## bcsQ (Cellulose biosynthesis protein BcsQ), Escherichia coli

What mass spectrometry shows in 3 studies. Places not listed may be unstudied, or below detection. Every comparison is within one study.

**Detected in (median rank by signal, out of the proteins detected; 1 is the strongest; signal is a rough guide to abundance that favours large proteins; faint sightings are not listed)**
  biofilm	rank 1200 of 2500 (1 study)

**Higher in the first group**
  uropathogenic Escherichia coli CFT073 cells grown in MOPS glucose minimal medium | aerobic vs anaerobic growth, wild type | 1.8× (n=3)

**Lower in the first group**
  Escherichia coli ATCC 25922 grown to early stationary phase in Mueller-Hinton broth | nitroxoline-resistant mutant M7 vs wild type | 1.5× (n=4)